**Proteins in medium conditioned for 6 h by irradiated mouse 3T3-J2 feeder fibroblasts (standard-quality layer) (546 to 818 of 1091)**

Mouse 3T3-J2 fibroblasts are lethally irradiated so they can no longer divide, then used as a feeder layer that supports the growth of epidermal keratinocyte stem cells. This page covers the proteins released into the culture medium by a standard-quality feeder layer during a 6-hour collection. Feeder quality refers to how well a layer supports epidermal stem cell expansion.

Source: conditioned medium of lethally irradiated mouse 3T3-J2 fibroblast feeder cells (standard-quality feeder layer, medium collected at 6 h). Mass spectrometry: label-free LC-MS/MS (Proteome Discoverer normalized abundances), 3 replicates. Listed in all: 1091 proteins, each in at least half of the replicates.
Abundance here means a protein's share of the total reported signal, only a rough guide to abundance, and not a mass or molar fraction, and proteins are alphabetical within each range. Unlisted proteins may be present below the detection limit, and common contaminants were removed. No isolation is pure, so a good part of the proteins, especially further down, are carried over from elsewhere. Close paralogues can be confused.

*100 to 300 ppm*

  Acat2
  Acot9
  Acta2
  Actr1a
  Aldh1a1
  Api5
  Aplp2
  Arf4
  Arsa
  Asah1
  Blmh
  Capza2
  Capzb
  Cbx3
  Ccl2
  Cd81
  Chmp4b
  Coro1c
  Ctnna1
  Dctn2
  Denr
  Eif2s3x
  Eif6
  Epdr1
  Etfb
  Fabp5
  Fah
  Fbln5
  Gaa
  Galnt2
  Glipr2
  Gsdma
  H2az1
  Hadh
  Hexb
  Il1rl1
  Impa1
  Itga5
  Mapre1
  Me1
  Mif
  Nampt
  Pafah1b1
  Palm
  Phb2
  Plbd2
  Plpp3
  Prmt1
  Psma2
  Psmc2
  Psmd11
  Psme2
  Ptbp1
  Pttg1ip
  Rab11b
  Rasa3
  Rnase4
  Rpl11
  Rpl23
  Rpl23a
  Rpl26
  Rtn3
  Scara5
  Sf3b3
  Shmt2
  Skp1
  Slc25a5
  Snrpd2
  Sod3
  Srsf7
  Stmn1
  Sub1
  Tars1
  Tspan4
  Uap1l1
  Ube2v1
  Vwa5a
  Xpnpep2
  Ykt6

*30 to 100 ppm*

  Abhd14b
  Acadl
  Acot1
  Acp1
  Actbl2
  Actg1
  Adam10
  Adamtsl4
  Adsl
  Agt
  Ak2
  Ap2a2
  Ap2m1
  Aprt
  Arhgdib
  Arpc5
  Arsb
  Atox1
  Atp2b1
  Atp6v1a
  Atxn10
  B4galt1
  B4gat1
  Bax
  Bsg
  C1qbp
  Cad
  Cant1
  Cap1
  Capns1
  Casp3
  Cast
  Cbr3
  Cd82
  Cdv3
  Clic4
  Cnbp
  Cnpy2
  Copb1
  Copg1
  Coro1b
  Cox6b1
  Cpne1
  Crlf1
  Cse1l
  Ctnnb1
  Dars1
  Dbi
  Dclk1
  Dcxr
  Ddah2
  Ddt
  Ddx5
  Dnaja2
  Ehd1
  Ehd2
  Eif3c
  Eif3d
  Eif3g
  Eif3j2
  Eif4b
  Eif4ebp1
  Elavl1
  Eno3
  Ephx1
  Erp29
  Ewsr1
  Fdps
  Fkbp3
  Fkbp5
  G6pdx
  Galk1
  Galnt4
  Gclc
  Gla
  Glg1
  Gna11
  Gnb1
  Gnpda1
  Gpc1
  Gsr
  Gss
  Hdgfl3
  Hmgb2
  Hnrnpab
  Hnrnpc
  Hnrnpm
  Hspa1a
  Hyou1
  Ide
  Igfbp6
  Igsf10
  Impdh2
  Isg15
  Itm2b
  Khsrp
  Lamb2
  Lars1
  Lbp
  Lgals3
  Lman2
  Lmnb1
  Lnpep
  Masp1
  Mmp14
  Mmp19
  Nars1
  Naxe
  Npepl1
  Nsfl1c
  Nudcd2
  Ogfr
  Orm2
  P10404 (MLV-related proviral Env polyprotein)
  P4ha1
  Pabpc1
  Pacsin2
  Pdap1
  Pdgfra
  Pdxk
  Pepd
  Pgm2
  Phb1
  Plscr3
  Ppp1cb
  Ppp1r7
  Ppp3ca
  Prss23
  Psmc5
  Psmd1
  Psmd14
  Psmd2
  Psmd5
  Psmd7
  Ptgr1
  Pygb
  Q91V76 (Ester hydrolase C11orf54 homolog)
  Rab10
  Rab14
  Rab2a
  Rbbp7
  Rcc2
  Rexo2
  Rpl18a
  Rpl22
  Rpl30
  Rpl35
  Rpl9
  Rpn1
  Rps12
  Rps13
  Rps17
  Rras
  Rsu1
  Sae1
  Samhd1
  Scarb2
  Scpep1
  Sec13
  Sec23a
  Septin8
  Serpina3c
  Sf3a3
  Sh3bgrl
  Slc16a1
  Snrpa
  Snx18
  Snx2
  Sri
  Srm
  Srsf6
  Stip1
  Sulf2
  Tiprl
  Tnc
  Tpp2
  Tpt1
  Tsn
  Ttyh2
  Tubb6
  Tufm
  Txndc17
  Txnl1
  Tyms
  Uba2
  Ube2k
  Ubqln2
  Usp14
  Vars1
  Vdac2
  Vegfd
  Vps29
  Ybx3
  Zyx